Elongation factor-like GTPase 1 (Efl1) in Mus musculus

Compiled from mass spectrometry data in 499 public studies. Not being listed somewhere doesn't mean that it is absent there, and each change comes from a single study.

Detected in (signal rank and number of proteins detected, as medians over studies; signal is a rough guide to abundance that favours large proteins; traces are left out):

• activated CD4+ T cells; #410 of 4600 (2 studies, 340 to 480)
• B16-F10 cells; #620 of 7400 (1 study)
• blood myeloid cells; #610 of 6000 (1 study)
• MH22a cells; #670 of 6300 (1 study)
• ML-1 cells; #740 of 7000 (1 study)
• late 1-cell embryo; #710 of 5200 (2 studies, 680 to 750)
• late 2-cell embryo; #720 of 5200 (2 studies, 680 to 770)
• MII oocytes; #750 of 5200 (3 studies, 720 to 1300)
• lymph node T cells; #880 of 7000 (1 study)
• LLC cells; #910 of 5500 (1 study)
• MutuDC cells; #1100 of 6400 (1 study)
• activated B cells; #1200 of 7800 (2 studies, 700 to 1700)
• Th2 cells; #1200 of 7200 (2 studies, 310 to 2000)
• muscle stem cells; #1200 of 6900 (1 study)
• activated splenocytes; #1100 of 5000 (1 study)
• back skin; #920 of 3600 (1 study)
• glomeruli; #1500 of 9700 (1 study)
• Th17 cells; #1100 of 4600 (2 studies, 600 to 1600)
• 8-cell embryo; #1000 of 3900 (2 studies, 720 to 1300)
• midbrain; #1200 of 5100 (1 study)
• thalamus; #1600 of 8800 (1 study)
• 4-cell embryo; #1000 of 3600 (2 studies, 680 to 1400)
• neural stem cells; #1300 of 6000 (2 studies, 190 to 2500)
• iKras PDAC cells; #1200 of 5100 (1 study)
• mini-oocytes; #1300 of 6000 (1 study)
• naive CD4+ T cells; #1100 of 3800 (3 studies, 950 to 2100)
• embryo; #1300 of 5400 (2 studies, 750 to 1900)
• embryo head; #1600 of 7400 (1 study)
• T cells; #1500 of 6100 (3 studies, 1300 to 2300)
• pancreas; #1600 of 7400 (2 studies, 1500 to 1800)
• colon epithelial cells; #1600 of 6800 (3 studies, 1400 to 2400)
• kidney glomerulus; #1900 of 8800 (1 study)
• immortalized macrophages; #1400 of 4900 (1 study)
• pancreatic islets; #1700 of 7200 (4 studies, 1400 to 2500)
• paw skin; #1700 of 6900 (2 studies)
• muscle satellite cells; #1100 of 2700 (1 study)
• B cells; #1700 of 6800 (2 studies, 910 to 2500)
• cecal submucosal edema; #940 of 2100 (1 study)
• cortico-hippocampal neurons; #1300 of 3800 (1 study)
• BMA3.1A7 cells; #1500 of 5500 (1 study)
• NIH-3T3 cells; #1500 of 4900 (7 studies, 630 to 2000)
• ileum; #1600 of 6100 (1 study)
• B16 cells; #1600 of 5600 (1 study)
• forebrain; #1800 of 7600 (1 study)
• full-grown oocytes; #1200 of 3200 (2 studies, 1100 to 1300)
• blood progenitor cells; #1900 of 8300 (1 study)
• intestinal organoids; #1400 of 4600 (3 studies, 1300 to 1500)
• lung fibroblasts; #1800 of 7100 (1 study)
• somites; #1900 of 7500 (1 study)
• hepatoma cells; #2000 of 8600 (1 study)
• hepatocytes; #1900 of 7600 (3 studies, 1300 to 2400)
• gastric epithelial cells; #1400 of 4400 (1 study)
• distal colon; #1700 of 6000 (1 study)
• γδT17 cells; #1700 of 6100 (1 study)
• cytotoxic T cells; #1800 of 6600 (5 studies, 1700 to 2100)
• anterior presomitic mesoderm; #1900 of 7500 (1 study)
• E0771 cells; #1700 of 6000 (1 study)
• pluripotent stem cells; #1900 of 7000 (1 study)
• spinal cord neural stem cells; #1700 of 5400 (1 study)
• AML12 cells; #1400 of 4100 (3 studies, 1400 to 1900)
• posterior presomitic mesoderm; #1900 of 7400 (1 study)
• reticulocytes; #1000 of 2000 (1 study)
• forepaw; #1400 of 3500 (1 study)
• proximal colon; #1800 of 5900 (1 study)
• gastruloids; #1600 of 5000 (1 study)
• jejunum; #1900 of 6700 (2 studies, 1700 to 2100)
• inhibitory forebrain neurons; #1500 of 3800 (1 study)
• NSC-34 cells; #1900 of 6300 (1 study)
• N9 microglia; #2000 of 6300 (1 study)
• Paneth cells; #1700 of 4600 (1 study)
• heart left ventricle; #1800 of 5100 (2 studies, 1600 to 1900)
• CD8+ T cells; #2000 of 6500 (14 studies, middle half 1400 to 2400)
• nucleus pulposus; #1600 of 4300 (1 study)
• intestinal crypts; #1500 of 3800 (2 studies, 1100 to 2000)
• podocytes; #1800 of 5500 (2 studies, 1700 to 2000)
• thymus; #2200 of 7800 (3 studies, 1800 to 2300)
• LM3 cells; #1900 of 5800 (1 study)
• intestine; #2000 of 6000 (4 studies, 890 to 2700)
• pancreatic cancer organoids; #1800 of 5100 (1 study)
• colon (Mus musculus with Citrobacter rodentium); #1800 of 4700 (1 study)
• Paneth cells (Mus musculus with Salmonella enterica); #1700 of 4600 (1 study)
• primary myoblasts; #2000 of 6000 (1 study)
• RAW264.7 cells; #1900 of 5300 (3 studies, 1500 to 2600)
• 1-cell embryo; #1300 of 2500 (1 study)
• preosteoclasts; #2000 of 5600 (1 study)
• type II pneumocytes; #1100 of 1600 (1 study)
• oocytes; #1600 of 3700 (3 studies, 1400 to 1800)
• MEF cells; #1900 of 5100 (1 study)
• cortical astrocytes; #2200 of 6500 (1 study)
• bone marrow-derived macrophages; #2100 of 6200 (7 studies, 1600 to 3300)
• lung adenocarcinoma cells; #2000 of 5500 (1 study)
• CLU177 cells; #1700 of 4100 (1 study)
• Ba/F3 cells; #1900 of 4900 (3 studies, 1500 to 2600)
• forearm bone; #2200 of 6400 (1 study)
• bEnd.3 cells; #2000 of 5300 (2 studies, 2000 to 2100)
• C2C12 cells; #2200 of 6100 (2 studies, 1800 to 2500)
• spleen B cells; #2200 of 5900 (2 studies, 1800 to 2500)
• embryonic fibroblasts; #2300 of 6400 (20 studies, middle half 1700 to 2600)
• lens fiber cells; #1400 of 2400 (1 study)
• submandibular gland; #1800 of 3900 (1 study)
• spinal cord stem cell cultures; #2500 of 7700 (1 study)
• embryonic stem cells; #2000 of 5000 (23 studies, middle half 1800 to 2500)
• 2-cell embryo; #1400 of 2200 (1 study)
• nucleus accumbens; #2100 of 5400 (1 study)
• immortalized bone marrow-derived macrophages; #1900 of 4400 (5 studies, 510 to 2200)
• tenocytes; #2300 of 6200 (1 study)
• small intestine epithelium; #1900 of 4200 (2 studies, 1600 to 2200)
• spermatogonia; #2500 of 7300 (1 study)
• blastocyst; #2000 of 4400 (3 studies, 1200 to 2100)
• prefrontal cortex; #2200 of 5600 (4 studies, 1800 to 3000)
• cortical neurons; #2200 of 5800 (6 studies, 880 to 3900)
• kidney medullary cells; #1900 of 4200 (1 study)
• glomerulus; #2100 of 5100 (4 studies, 1400 to 2700)
• stomach; #2600 of 7700 (3 studies, 2300 to 3600)
• retinal progenitor cells; #2000 of 4700 (1 study)
• MIN6 cells; #2200 of 5600 (2 studies, 2000 to 2500)
• CD4+ T cells; #2500 of 7100 (7 studies, 1400 to 3100)
• spinal cord macrophages; #2700 of 8400 (1 study)
• mast cells; #2400 of 6600 (1 study)
• round spermatids; #2400 of 6100 (2 studies)
• liver sinusoidal endothelial cells; #2500 of 6500 (1 study)
• pancreatic epithelial cells; #2200 of 5400 (1 study)
• ovary; #2500 of 6900 (2 studies, 2400 to 2600)
• brain; #2300 of 5900 (30 studies, middle half 2000 to 2900)
• liver; #2200 of 5300 (63 studies, middle half 1700 to 2500)
• IMG microglial cells; #2700 of 7700 (2 studies, 2300 to 3100)
• head; #2300 of 5800 (1 study)
• saliva; #1600 of 2700 (1 study)
• fetal liver HSPCs; #1900 of 3800 (1 study)
• femur; #2400 of 6200 (1 study)
• spermatocytes; #2600 of 7000 (1 study)
• cardiac outflow tract; #2400 of 6200 (1 study)
• natural killer cells; #2100 of 4600 (2 studies, 1900 to 2300)
• testis; #2600 of 7200 (5 studies, 1000 to 5200)
• cerebral cortex; #2500 of 6500 (10 studies, middle half 1700 to 3300)
• neuroblastoma tumor; #2800 of 8200 (2 studies, 2500 to 3200)
• reprogrammed hepatocytes; #1900 of 3800 (1 study)
• sublingual gland; #2000 of 3900 (1 study)
• forebrain excitatory neurons; #2200 of 4700 (1 study)
• spleen; #2800 of 7500 (9 studies, middle half 2600 to 3100)
• glomerular endothelial cells; #2000 of 4000 (1 study)
• lung neutrophils; #2100 of 4200 (1 study)
• colon; #2300 of 4800 (7 studies, 1600 to 3400)
• colon epithelium (Mus musculus with Citrobacter rodentium); #2600 of 6300 (1 study)
• fibroblasts; #2600 of 6400 (2 studies, 2000 to 3300)
• pelvis; #2600 of 6100 (1 study)
• neocortex; #2300 of 5100 (1 study)
• cecum; #2100 of 4200 (1 study)
• thoracic aorta; #2900 of 7900 (1 study)
• mammary tumor cells; #1700 of 2700 (1 study)
• cortical neurons (Mus musculus with West Nile virus); #2300 of 4800 (1 study)
• bone marrow neutrophils; #2100 of 4200 (1 study)
• dentate gyrus; #2300 of 4700 (1 study)
• kidney; #2500 of 5900 (17 studies, middle half 2100 to 3300)
• AML cells; #2500 of 5600 (1 study)
• lens; #1800 of 3000 (2 studies, 1600 to 2000)
• muscle-tendon junction; #2000 of 3400 (1 study)
• pancreatic cancer cells; #2800 of 7100 (1 study)
• retina; #2800 of 6700 (4 studies, 1400 to 3800)
• small intestine; #2600 of 6000 (2 studies, 2200 to 3000)
• hippocampal neurons; #2900 of 7300 (2 studies, 2500 to 3300)
• muscle; #2000 of 3500 (1 study)
• embryonic cerebral cortex; #2700 of 6200 (2 studies, 1900 to 3500)
• diaphragm; #2700 of 6100 (1 study)
• sciatic nerve; #2500 of 5500 (6 studies, 1900 to 3200)
• right ventricle; #2400 of 4900 (3 studies, 2200 to 3000)
• dorsal root ganglion; #3100 of 7900 (3 studies, 2200 to 3700)
• kidney tubules; #2700 of 6100 (2 studies, 2600 to 2900)
• adipose tissue; #2800 of 6500 (1 study)
• bone marrow; #3100 of 7600 (2 studies, 2700 to 3500)
• right atrium; #2600 of 5500 (2 studies, 1800 to 3500)
• lung; #2800 of 6300 (14 studies, middle half 2400 to 3100)
• striatum; #2700 of 5700 (7 studies, 1100 to 3100)
• mesangial cells; #2100 of 3500 (1 study)
• hippocampus; #2600 of 5100 (26 studies, middle half 2000 to 3100)
• NCU10K cells; #2200 of 3600 (1 study)
• cortex; #2500 of 4600 (2 studies, 1600 to 3300)
• pericytes; #2600 of 5000 (1 study)
• left atrium; #2600 of 5300 (2 studies, 2100 to 3200)
• cerebellum; #2800 of 5700 (8 studies, middle half 1900 to 3200)
• Hepa 1-6 cells; #3200 of 7800 (1 study)
• T-cell blasts; #2300 of 4100 (1 study)
• naive CD8+ T cells; #2500 of 4700 (2 studies, 2200 to 2800)
• cancer-associated fibroblasts; #2700 of 5500 (1 study)
• induced regulatory T cells; #2300 of 3800 (1 study)
• osteoclasts; #2200 of 3400 (1 study)
• liver endothelial cells; #2400 of 4100 (1 study)
• hypothalamus; #2900 of 6300 (5 studies, 2300 to 3200)
• BV-2 cells; #2900 of 6200 (3 studies, 2500 to 3300)
• corpus callosum; #2600 of 5100 (2 studies, 2600 to 2700)
• spinal cord; #2700 of 5300 (2 studies, 1600 to 3800)
• left ventricle; #2600 of 4900 (4 studies, 2100 to 3300)
• skeletal muscle; #2500 of 4600 (5 studies, 1900 to 4100)
• large intestine; #3200 of 7300 (1 study)
• lung tumor; #2700 of 5000 (2 studies, 2300 to 3100)
• small cell lung cancer cells; #2900 of 5700 (1 study)
• mIMCD-3 cells; #2700 of 5100 (2 studies, 2300 to 3200)
• J774A.1 cells; #3000 of 5900 (1 study)
• marginal zone B cells; #2700 of 4900 (1 study)
• soleus muscle; #2700 of 4900 (4 studies, 2300 to 2800)
• splenic marginal zone B cells; #2700 of 4900 (1 study)
• Hoxb8-derived macrophages; #2800 of 5100 (2 studies, 2600 to 3000)
• gastrocnemius muscle; #2700 of 4700 (2 studies, 2500 to 2900)
• skin fibroblasts; #3000 of 5400 (1 study)
• visceral adipose tissue; #3200 of 6300 (2 studies, 2400 to 4000)
• alveolar macrophages; #2600 of 4000 (1 study)
• cultured microglia; #3400 of 7000 (1 study)
• astrocytes; #3400 of 6800 (2 studies, 3300 to 3400)
• C2C12 myotubes; #2500 of 3600 (1 study)
• subcutaneous adipose tissue; #3300 of 6200 (2 studies, 2400 to 4100)
• Hoxb8 progenitor cells; #2900 of 4800 (1 study)
• calvarial osteoblasts; #2900 of 4800 (1 study)
• bone marrow pro/pre-B cells; #2700 of 4200 (1 study)
• neural retina; #3400 of 6200 (2 studies, 3000 to 3700)
• preCFU-E bone marrow progenitors; #2900 of 4400 (1 study)
• hematopoietic progenitor cells; #3500 of 6600 (1 study)
• intestinal epithelial cells; #3700 of 7300 (1 study)
• cortical cultures; #2800 of 4200 (1 study)
• microglia; #3500 of 6300 (7 studies, 2400 to 5500)
• peritoneal exudate cells; #3000 of 4700 (1 study)
• Pfa1 cells; #2800 of 4100 (1 study)
• preMegE bone marrow progenitors; #2800 of 4200 (1 study)
• primary neurons; #4200 of 9200 (1 study)
• calvaria; #3000 of 4600 (1 study)
• peritoneal macrophages; #3700 of 6800 (1 study)
• gonadal white adipocytes; #3900 of 7600 (1 study)
• epididymal white adipose tissue; #3600 of 6200 (3 studies, 3300 to 3600)
• brown adipose tissue; #3100 of 4700 (5 studies, 1800 to 4200)
• aorta; #3200 of 4800 (1 study)
• brain endothelial cells; #4000 of 7200 (1 study)
• heart; #3300 of 4800 (9 studies, middle half 2500 to 3700)
• gonadal adipose tissue; #3800 of 6400 (1 study)
• subcutaneous white adipose tissue; #3800 of 6100 (3 studies, 2300 to 3900)
• CGR8 cells; #4100 of 6000 (1 study)
• splenic red pulp macrophages; #4500 of 6400 (1 study)

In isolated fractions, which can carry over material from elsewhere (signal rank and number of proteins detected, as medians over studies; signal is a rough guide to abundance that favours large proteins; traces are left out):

• liver, extracellular matrix; #410 of 2800 (1 study)
• intestinal organoids, mitochondria; #740 of 2700 (1 study)
• primary myoblasts, cytoplasm; #930 of 3800 (1 study)
• liver, post-nuclear supernatant; #940 of 3800 (1 study)
• gastrocnemius muscle, soluble fraction; #1100 of 4300 (1 study)
• bone marrow, cytoplasm; #1700 of 7300 (1 study)
• cerebral cortex, synaptoneurosomes; #1800 of 8600 (1 study)
• C2C12 cells, cytoplasm; #1700 of 6900 (1 study)
• heart left ventricle, soluble fraction; #1600 of 5500 (1 study)

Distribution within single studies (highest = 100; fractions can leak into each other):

• BV-2 cells 100, cultured microglia 68, microglia 33
• small intestine 100, stomach 94, spleen 90, bone marrow 83, down to heart 38
• paw skin 100, sciatic nerve 41, dorsal spinal cord 35, dorsal root ganglion 32
• fractions of neural stem cells: cytosol 100, whole 60, nucleus 32
• fractions of 4T1 cells: large extracellular vesicles 100, motile vesicles 65, small extracellular vesicles 64, 2800 g pellet 44, down to blebbisomes 37

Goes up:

• LPS + IL-4 stimulation vs naive — primary B cells from mouse lymph nodes, activated in culture — 3.7× (n=3)
• activated vs naive — primary B cells from mouse lymph nodes — 1.8× (n=3)
• LPS and IL-4 (24 h) vs naive — CD19+ B cells sorted from lymph nodes of adult C57BL/6 mice — 1.7× (n=3)
• TLR9 ligand added vs none, in wild-type B cells stimulated with anti-IgM and anti-CD40 — splenic CD23+ B cells from mice, purified and stimulated in vitro — 1.3× (n=4)
• TLR9 ligand added vs none, in Rock1 knockout B cells stimulated with anti-IgM and anti-CD40 — splenic CD23+ B cells from mice, purified and stimulated in vitro — 1.4× (n=4)
• anti-CD40 + IL-4 (40 h) vs naive — B cells purified from lymph nodes of adult C57BL/6 mice — 2.4× (n=3)
• anti-IgM + anti-CD40 + IL-4 (40 h) vs naive — B cells purified from lymph nodes of adult C57BL/6 mice — 1.8× (n=3)
• anti-IgM + IL-4 (40 h) vs naive — B cells purified from lymph nodes of adult C57BL/6 mice — 1.7× (n=3)
• day 3 vs day 0 of reprogramming, CYLD-deficient — mouse embryonic fibroblasts and early iPSC colonies during reprogramming with Yamanaka factors — 1.7× (n=3)
• SEKI melanoma xenograft cachexia vs tumour-free controls, females — liver of BALB/c nude mice — 1.8× (n=2)
• heat stress vs control — mouse RAW264.7 macrophage cells — 1.7× (n=3)

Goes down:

• rapamycin vs no rapamycin, both with anti-IgM + anti-CD40 + IL-4 — primary B cells from mouse lymph nodes, activated in culture — 1.5× (n=3)
• blastocyst vs full-grown oocyte — blastocysts from C57BL/6J female x PWK/PhJ male mice, cultured in vitro from 8-cell embryos vs full-grown oocytes of C57BL/6J female mice — 2.1× (n=2)
• DSS colitis day 80 vs healthy — decellularized extracellular matrix of colon from mice — 2.3× (n=5)
• wild-type C. rodentium-attached cells (6 dpi) vs uninfected — EpCAM+ colonic epithelial cells sorted from distal colon of C57BL/6 mice — 1.8× (n=3)
• CRM12 C. rodentium-attached cells (6 dpi) vs uninfected — EpCAM+ colonic epithelial cells sorted from distal colon of C57BL/6 mice — 1.8× (n=3)
• CYLD-deficient vs wild-type, day 4 of reprogramming — mouse embryonic fibroblasts and early iPSC colonies during reprogramming with Yamanaka factors — 1.8× (n=3)
• Mov10l1 conditional knockout vs littermate control — testes of adult mice — 1.8× (n=5)

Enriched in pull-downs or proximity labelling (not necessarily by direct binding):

• STAT1-BirA* vs BirA*-NLS control, untreated — streptavidin BioID pull-downs from doxycycline-induced BirA* fusion-expressing mouse RAW 264.7 macrophages — 2.5× (n=3)

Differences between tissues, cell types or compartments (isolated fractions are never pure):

• kidney vs liver, ZT4 — Mus musculus nuclear extract — 1.9× lower (n=3)
• kidney vs liver, ZT7 — Mus musculus nuclear extract — 1.8× lower (n=3)
• nucleus vs whole cell input — mouse neural stem cells — 1.9× lower (n=4)
• nucleus vs cytosol — mouse neural stem cells — 3.1× lower (n=4)
• type IIx vs type I fibers — myosin-heavy-chain-immunolabeled, laser-microdissected skeletal muscle fibers from soleus and tibialis anterior of wild-type mice — 1.6× lower (n=13)

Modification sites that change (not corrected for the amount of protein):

• S474 phosphorylation (Q8C0D5): HBSS starvation (1 h) vs fed DMEM, in ULK1-re-expressing cells — ULK1/ULK2 double knockout mouse embryonic fibroblasts — 1.6× higher (n=5)
• S59 phosphorylation (Q8C0D5): high KCl (56 mM, 5 min) vs low KCl (5.6 mM, 5 min) — cultured hippocampal neurons from mouse embryos (DIV21) — 1.9× higher (n=4)